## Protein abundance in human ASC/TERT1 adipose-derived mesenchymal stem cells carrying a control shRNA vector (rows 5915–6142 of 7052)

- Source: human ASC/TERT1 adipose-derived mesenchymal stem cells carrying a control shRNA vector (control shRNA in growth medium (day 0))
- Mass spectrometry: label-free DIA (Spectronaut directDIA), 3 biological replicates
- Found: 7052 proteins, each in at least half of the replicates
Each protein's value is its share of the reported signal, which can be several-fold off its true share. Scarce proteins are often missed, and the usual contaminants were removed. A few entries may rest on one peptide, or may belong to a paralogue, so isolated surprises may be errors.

| gene name | description | share (ppm) | seen in |
| --- | --- | --- | --- |
| DENND4A | C-myc promoter-binding protein | 4 | 2/3 |
| FES | Tyrosine-protein kinase Fes/Fps | 4 | 2/3 |
| NOL8 | Nucleolar protein 8 | 4 | 3/3 |
| NTM | Neurotrimin | 4 | 3/3 |
| ZNF579 | Zinc finger protein 579 | 4 | 3/3 |
| DHTKD1 | 2-oxoadipate dehydrogenase complex component E1 | 4 | 3/3 |
| NEPRO | Nucleolus and neural progenitor protein | 4 | 3/3 |
| GRK6 | G protein-coupled receptor kinase 6 | 4 | 3/3 |
| CCDC137 | Coiled-coil domain-containing protein 137 | 4 | 3/3 |
| IL1RAPL2 | X-linked interleukin-1 receptor accessory protein-like 2 | 4 | 2/3 |
| LYRM9 | LYR motif-containing protein 9 | 4 | 3/3 |
| RFPL1 | Ret finger protein-like 1 | 4 | 3/3 |
| CEP290 | Centrosomal protein of 290 kDa | 4 | 3/3 |
| SIDT2 | SID1 transmembrane family member 2 | 4 | 3/3 |
| L2HGDH | L-2-hydroxyglutarate dehydrogenase, mitochondrial | 4 | 3/3 |
| ZSWIM8 | Zinc finger SWIM domain-containing protein 8 | 4 | 3/3 |
| POLR2K | DNA-directed RNA polymerases I, II, and III subunit RPABC4 | 4 | 3/3 |
| C2CD2 | C2 domain-containing protein 2 | 4 | 2/3 |
| JAK2 | Tyrosine-protein kinase JAK2 | 4 | 2/3 |
| CIAO3 | Cytosolic iron-sulfur assembly component 3 | 4 | 3/3 |
| BCL2L2 | Bcl-2-like protein 2 | 3.9 | 3/3 |
| GTPBP10 | GTP-binding protein 10 | 3.9 | 3/3 |
| CALCRL | Calcitonin gene-related peptide type 1 receptor | 3.9 | 3/3 |
| TEAD1 | Transcriptional enhancer factor TEF-1 | 3.9 | 3/3 |
| SLC35E1 | Solute carrier family 35 member E1 | 3.9 | 3/3 |
| NAGPA | N-acetylglucosamine-1-phosphodiester alpha-N-acetylglucosaminidase | 3.9 | 3/3 |
| EVI5L | EVI5-like protein | 3.9 | 3/3 |
| URGCP | Up-regulator of cell proliferation | 3.9 | 2/3 |
| ERBB2 | Receptor tyrosine-protein kinase erbB-2 | 3.9 | 3/3 |
| TMEM223 | Transmembrane protein 223 | 3.9 | 3/3 |
| CEP97 | Centrosomal protein of 97 kDa | 3.9 | 2/3 |
| EYA3 | Protein phosphatase EYA3 | 3.9 | 3/3 |
| AHCYL2 | Adenosylhomocysteinase 3 | 3.9 | 3/3 |
| ZNF460 | Zinc finger protein 460 | 3.9 | 3/3 |
| SMG7 | Nonsense-mediated mRNA decay factor SMG7 | 3.9 | 3/3 |
| KANK1 | KN motif and ankyrin repeat domain-containing protein 1 | 3.9 | 3/3 |
| TMEM222 | Transmembrane protein 222 | 3.9 | 3/3 |
| PPCDC | Phosphopantothenoylcysteine decarboxylase | 3.9 | 3/3 |
| ERCC6L | DNA excision repair protein ERCC-6-like | 3.9 | 3/3 |
| MAPK7 | Mitogen-activated protein kinase 7 | 3.9 | 3/3 |
| KIN | DNA/RNA-binding protein KIN17 | 3.9 | 3/3 |
| SRGN | Serglycin | 3.9 | 3/3 |
| BTBD2/BTBD1 | BTB/POZ domain-containing protein 2 | 3.9 | 3/3 |
| GAB1 | GRB2-associated-binding protein 1 | 3.9 | 3/3 |
| PPP1R3D | Protein phosphatase 1 regulatory subunit 3D | 3.9 | 3/3 |
| TAF12 | Transcription initiation factor TFIID subunit 12 | 3.9 | 3/3 |
| SULF1 | Extracellular sulfatase Sulf-1 | 3.8 | 3/3 |
| ZNF318 | Zinc finger protein 318 | 3.8 | 3/3 |
| SCAF1 | Splicing factor, arginine/serine-rich 19 | 3.8 | 3/3 |
| GEM | GTP-binding protein GEM | 3.8 | 3/3 |
| JOSD2 | Josephin-2 | 3.8 | 3/3 |
| DCAF1 | DDB1- and CUL4-associated factor 1 | 3.8 | 3/3 |
| GAS6 | Growth arrest-specific protein 6 | 3.8 | 3/3 |
| KCTD5 | BTB/POZ domain-containing protein KCTD5 | 3.8 | 3/3 |
| IRAK1 | Interleukin-1 receptor-associated kinase 1 | 3.8 | 3/3 |
| SFN | 14-3-3 protein sigma | 3.8 | 3/3 |
| PITPNM1 | Membrane-associated phosphatidylinositol transfer protein 1 | 3.8 | 3/3 |
| SETD2 | Histone-lysine N-methyltransferase SETD2 | 3.8 | 3/3 |
| PCSK1 | Neuroendocrine convertase 1 | 3.8 | 2/3 |
| VOPP1 | WW domain binding protein VOPP1 | 3.8 | 3/3 |
| NEMP1 | Nuclear envelope integral membrane protein 1 | 3.8 | 3/3 |
| PTEN | Phosphatidylinositol 3,4,5-trisphosphate 3-phosphatase and dual-specificity protein phosphatase PTEN | 3.8 | 3/3 |
| CEP135 | Centrosomal protein of 135 kDa | 3.8 | 2/3 |
| ZCCHC17 | Zinc finger CCHC domain-containing protein 17 | 3.8 | 3/3 |
| FZD1 | Frizzled-1 | 3.8 | 3/3 |
| QPRT | Nicotinate-nucleotide pyrophosphorylase [carboxylating] | 3.8 | 3/3 |
| BACE1 | Beta-secretase 1 | 3.8 | 3/3 |
| TM2D1 | TM2 domain-containing protein 1 | 3.8 | 3/3 |
| SESN3 | Sestrin-3 | 3.8 | 3/3 |
| TCEA3 | Transcription elongation factor A protein 3 | 3.8 | 3/3 |
| HIP1R | Huntingtin-interacting protein 1-related protein | 3.8 | 3/3 |
| LGMN | Legumain | 3.8 | 3/3 |
| FOXK2 | Forkhead box protein K2 | 3.8 | 3/3 |
| GPC1 | Glypican-1 | 3.8 | 3/3 |
| CDR2 | Cerebellar degeneration-related protein 2 | 3.8 | 3/3 |
| SLC26A2 | Sulfate transporter | 3.8 | 3/3 |
| KIF5C | Kinesin heavy chain isoform 5C | 3.8 | 2/3 |
| C1orf50 | Uncharacterized protein C1orf50 | 3.8 | 3/3 |
| SCAF8 | SR-related and CTD-associated factor 8 | 3.8 | 3/3 |
| KIF11 | Kinesin-like protein KIF11 | 3.8 | 3/3 |
| CTSF | Cathepsin F | 3.8 | 2/3 |
| ANGPTL2 | Angiopoietin-related protein 2 | 3.8 | 3/3 |
| C19orf12 | Protein C19orf12 | 3.7 | 3/3 |
| CHML | Rab proteins geranylgeranyltransferase component A 2 | 3.7 | 3/3 |
| ELF2 | ETS-related transcription factor Elf-2 | 3.7 | 3/3 |
| GTF2H4 | General transcription factor IIH subunit 4 | 3.7 | 3/3 |
| IFT122 | Intraflagellar transport protein 122 homolog | 3.7 | 3/3 |
| TMEM143 | Transmembrane protein 143 | 3.7 | 3/3 |
| HACD2 | Very-long-chain (3R)-3-hydroxyacyl-CoA dehydratase 2 | 3.7 | 3/3 |
| HMCES | Abasic site processing protein HMCES | 3.7 | 3/3 |
| TLK1 | Serine/threonine-protein kinase tousled-like 1 | 3.7 | 3/3 |
| CTNNAL1 | Alpha-catulin | 3.7 | 3/3 |
| ABCB6 | ATP-binding cassette sub-family B member 6 | 3.7 | 3/3 |
| EVA1B | Protein eva-1 homolog B | 3.7 | 3/3 |
| C18orf21 | UPF0711 protein C18orf21 | 3.7 | 3/3 |
| XPNPEP2 | Xaa-Pro aminopeptidase 2 | 3.7 | 2/3 |
| USPL1 | SUMO-specific isopeptidase USPL1 | 3.7 | 3/3 |
| TRMT2A | tRNA (uracil-5-)-methyltransferase homolog A | 3.7 | 3/3 |
| FCGRT | IgG receptor FcRn large subunit p51 | 3.7 | 3/3 |
| SELENOT | Thioredoxin reductase-like selenoprotein T | 3.7 | 3/3 |
| STARD3 | StAR-related lipid transfer protein 3 | 3.7 | 3/3 |
| PANK2 | Pantothenate kinase 2, mitochondrial | 3.7 | 3/3 |
| SVEP1 | Sushi, von Willebrand factor type A, EGF and pentraxin domain-containing protein 1 | 3.7 | 3/3 |
| MAGED4 | Melanoma-associated antigen D4 | 3.7 | 3/3 |
| RBKS | Ribokinase | 3.7 | 3/3 |
| GPAT4 | Glycerol-3-phosphate acyltransferase 4 | 3.7 | 3/3 |
| ATP1B1 | Sodium/potassium-transporting ATPase subunit beta-1 | 3.7 | 3/3 |
| MCOLN1 | Mucolipin-1 | 3.7 | 3/3 |
| HACE1 | E3 ubiquitin-protein ligase HACE1 | 3.7 | 3/3 |
| MAPK13 | Mitogen-activated protein kinase 13 | 3.7 | 3/3 |
| BMI1 | Polycomb complex protein BMI-1 | 3.7 | 3/3 |
| ZHX3 | Zinc fingers and homeoboxes protein 3 | 3.7 | 3/3 |
| ISCA1 | Iron-sulfur cluster assembly 1 homolog, mitochondrial | 3.7 | 3/3 |
| MED24 | Mediator of RNA polymerase II transcription subunit 24 | 3.7 | 3/3 |
| USP34 | Ubiquitin carboxyl-terminal hydrolase 34 | 3.7 | 3/3 |
| MICU3 | Calcium uptake protein 3, mitochondrial | 3.7 | 3/3 |
| C2orf69 | Mitochondrial protein C2orf69 | 3.7 | 3/3 |
| SELENOW | Selenoprotein W | 3.7 | 3/3 |
| ITPRIP | Inositol 1,4,5-trisphosphate receptor-interacting protein | 3.7 | 3/3 |
| RBM34 | RNA-binding protein 34 | 3.7 | 3/3 |
| CCDC90B | Coiled-coil domain-containing protein 90B, mitochondrial | 3.7 | 3/3 |
| NOTCH1 | Neurogenic locus notch homolog protein 1 | 3.7 | 2/3 |
| SLMAP | Sarcolemmal membrane-associated protein | 3.7 | 3/3 |
| CLSTN1 | Calsyntenin-1 | 3.6 | 2/3 |
| CHSY1 | Chondroitin sulfate synthase 1 | 3.6 | 3/3 |
| GORAB | RAB6-interacting golgin | 3.6 | 3/3 |
| FBXO9 | F-box only protein 9 | 3.6 | 3/3 |
| THAP11 | THAP domain-containing protein 11 | 3.6 | 3/3 |
| NIPBL | Nipped-B-like protein | 3.6 | 3/3 |
| KCTD3 | BTB/POZ domain-containing protein KCTD3 | 3.6 | 3/3 |
| CERS2 | Ceramide synthase 2 | 3.6 | 3/3 |
| DLG5 | Disks large homolog 5 | 3.6 | 3/3 |
| ZCRB1 | Zinc finger CCHC-type and RNA-binding motif-containing protein 1 | 3.6 | 3/3 |
| MICAL3 | [F-actin]-monooxygenase MICAL3 | 3.6 | 3/3 |
| TSC22D3 | TSC22 domain family protein 3 | 3.6 | 2/3 |
| RPAP2 | Putative RNA polymerase II subunit B1 CTD phosphatase RPAP2 | 3.6 | 3/3 |
| TTC39B | Tetratricopeptide repeat protein 39B | 3.6 | 3/3 |
| BRINP2 | BMP/retinoic acid-inducible neural-specific protein 2 | 3.6 | 3/3 |
| GTF2H1 | General transcription factor IIH subunit 1 | 3.6 | 3/3 |
| ANKRD52 | Serine/threonine-protein phosphatase 6 regulatory ankyrin repeat subunit C | 3.6 | 3/3 |
| EBF3 | Transcription factor COE3 | 3.6 | 2/3 |
| HDHD3 | Haloacid dehalogenase-like hydrolase domain-containing protein 3 | 3.6 | 3/3 |
| IFI44 | Interferon-induced protein 44 | 3.6 | 3/3 |
| MLKL | Mixed lineage kinase domain-like protein | 3.6 | 3/3 |
| CDKAL1 | Threonylcarbamoyladenosine tRNA methylthiotransferase | 3.6 | 3/3 |
| SS18L2 | SS18-like protein 2 | 3.6 | 3/3 |
| INSR | Insulin receptor | 3.6 | 3/3 |
| RNASEH2B | Ribonuclease H2 subunit B | 3.6 | 3/3 |
| CLK3 | Dual specificity protein kinase CLK3 | 3.6 | 3/3 |
| SLC2A13 | Proton myo-inositol cotransporter | 3.6 | 3/3 |
| TAX1BP1 | Tax1-binding protein 1 | 3.6 | 3/3 |
| PPP2CA | Serine/threonine-protein phosphatase 2A catalytic subunit alpha isoform | 3.6 | 3/3 |
| EMSY | BRCA2-interacting transcriptional repressor EMSY | 3.6 | 3/3 |
| ORC4 | Origin recognition complex subunit 4 | 3.6 | 3/3 |
| SDCCAG8 | Serologically defined colon cancer antigen 8 | 3.6 | 3/3 |
| COL4A6 | Collagen alpha-6(IV) chain | 3.6 | 2/3 |
| MAGI1 | Membrane-associated guanylate kinase, WW and PDZ domain-containing protein 1 | 3.6 | 3/3 |
| SLC27A3 | Long-chain fatty acid transport protein 3 | 3.6 | 3/3 |
| AMOTL2 | Angiomotin-like protein 2 | 3.6 | 3/3 |
| TPST2 | Protein-tyrosine sulfotransferase 2 | 3.6 | 3/3 |
| TMEM259 | Membralin | 3.6 | 2/3 |
| MAP4K3 | Mitogen-activated protein kinase kinase kinase kinase 3 | 3.6 | 3/3 |
| RNGTT | mRNA-capping enzyme | 3.6 | 3/3 |
| ZFHX4 | Zinc finger homeobox protein 4 | 3.6 | 3/3 |
| MLH1 | DNA mismatch repair protein Mlh1 | 3.5 | 3/3 |
| NIN | Ninein | 3.5 | 3/3 |
| SEC14L1 | SEC14-like protein 1 | 3.5 | 3/3 |
| LMF1 | Lipase maturation factor 1 | 3.5 | 3/3 |
| FARP2 | FERM, ARHGEF and pleckstrin domain-containing protein 2 | 3.5 | 3/3 |
| MICU2 | Calcium uptake protein 2, mitochondrial | 3.5 | 3/3 |
| FBXW8 | F-box/WD repeat-containing protein 8 | 3.5 | 3/3 |
| TYMS | Thymidylate synthase | 3.5 | 3/3 |
| AMOTL1 | Angiomotin-like protein 1 | 3.5 | 3/3 |
| JAM2 | Junctional adhesion molecule B | 3.5 | 3/3 |
| NFYA | Nuclear transcription factor Y subunit alpha | 3.5 | 3/3 |
| ZNF618 | Zinc finger protein 618 | 3.5 | 3/3 |
| POLE3 | DNA polymerase epsilon subunit 3 | 3.5 | 3/3 |
| SLC35F6 | Solute carrier family 35 member F6 | 3.5 | 3/3 |
| ZNF532 | Zinc finger protein 532 | 3.5 | 2/3 |
| CEP120 | Centrosomal protein of 120 kDa | 3.5 | 3/3 |
| ABCA1 | Phospholipid-transporting ATPase ABCA1 | 3.5 | 3/3 |
| RPL26L1 | Ribosomal protein uL24-like | 3.5 | 3/3 |
| FHIP1B | FHF complex subunit HOOK-interacting protein 1B | 3.5 | 3/3 |
| DPY19L4 | Probable C-mannosyltransferase DPY19L4 | 3.5 | 2/3 |
| DNAH5 | Dynein axonemal heavy chain 5 | 3.5 | 2/3 |
| WWC2 | Protein WWC2 | 3.5 | 3/3 |
| NSL1 | Kinetochore-associated protein NSL1 homolog | 3.5 | 3/3 |
| MICOS10 | MICOS complex subunit MIC10 | 3.5 | 2/3 |
| INTS6 | Integrator complex subunit 6 | 3.5 | 3/3 |
| PRR15 | Proline-rich protein 15 | 3.5 | 3/3 |
| SIAH1 | E3 ubiquitin-protein ligase SIAH1 | 3.5 | 3/3 |
| ANAPC5 | Anaphase-promoting complex subunit 5 | 3.5 | 3/3 |
| HIRA | Protein HIRA | 3.5 | 3/3 |
| LONP2 | Lon protease homolog 2, peroxisomal | 3.5 | 3/3 |
| HDAC8 | Histone deacetylase 8 | 3.4 | 3/3 |
| BSN | Protein bassoon | 3.4 | 3/3 |
| BRPF3 | Bromodomain and PHD finger-containing protein 3 | 3.4 | 3/3 |
| GLT8D2 | Glycosyltransferase 8 domain-containing protein 2 | 3.4 | 3/3 |
| ADH6 | Alcohol dehydrogenase 6 | 3.4 | 3/3 |
| ILRUN | Protein ILRUN | 3.4 | 3/3 |
| MPLKIP | M-phase-specific PLK1-interacting protein | 3.4 | 3/3 |
| PLPP3 | Phospholipid phosphatase 3 | 3.4 | 3/3 |
| SP3 | Transcription factor Sp3 | 3.4 | 3/3 |
| PAFAH2 | Platelet-activating factor acetylhydrolase 2, cytoplasmic | 3.4 | 3/3 |
| FPGT | Fucose-1-phosphate guanylyltransferase | 3.4 | 3/3 |
| EPM2AIP1 | EPM2A-interacting protein 1 | 3.4 | 3/3 |
| TSEN34 | tRNA-splicing endonuclease subunit Sen34 | 3.4 | 3/3 |
| C1orf43 | Protein C1orf43 | 3.4 | 3/3 |
| MON1B | Vacuolar fusion protein MON1 homolog B | 3.4 | 3/3 |
| DLC1 | Rho GTPase-activating protein 7 | 3.4 | 3/3 |
| CTDP1 | RNA polymerase II subunit A C-terminal domain phosphatase | 3.4 | 3/3 |
| STK25 | Serine/threonine-protein kinase 25 | 3.4 | 3/3 |
| MAPDA | N6-Methyl-AMP deaminase | 3.4 | 3/3 |
| DMAP1 | DNA methyltransferase 1-associated protein 1 | 3.4 | 3/3 |
| MED7 | Mediator of RNA polymerase II transcription subunit 7 | 3.4 | 3/3 |
| HCFC2 | Host cell factor 2 | 3.4 | 3/3 |
| SDE2 | Splicing regulator SDE2 | 3.4 | 3/3 |
| CHD8 | Chromodomain-helicase-DNA-binding protein 8 | 3.4 | 3/3 |
| CFAP97 | Cilia- and flagella-associated protein 97 | 3.4 | 3/3 |
| BST2 | Bone marrow stromal antigen 2 | 3.4 | 2/3 |
| SYNM | Synemin | 3.4 | 3/3 |
| RNF17 | RING finger protein 17 | 3.4 | 3/3 |
| RAPGEF1 | Rap guanine nucleotide exchange factor 1 | 3.4 | 3/3 |
| INTS7 | Integrator complex subunit 7 | 3.3 | 3/3 |
| ST3GAL2 | CMP-N-acetylneuraminate-beta-galactosamide-alpha-2,3-sialyltransferase 2 | 3.3 | 2/3 |
| TRMT6 | tRNA (adenine(58)-N(1))-methyltransferase non-catalytic subunit TRM6 | 3.3 | 3/3 |
| RNF146 | E3 ubiquitin-protein ligase RNF146 | 3.3 | 3/3 |
| CXXC1 | CXXC-type zinc finger protein 1 | 3.3 | 3/3 |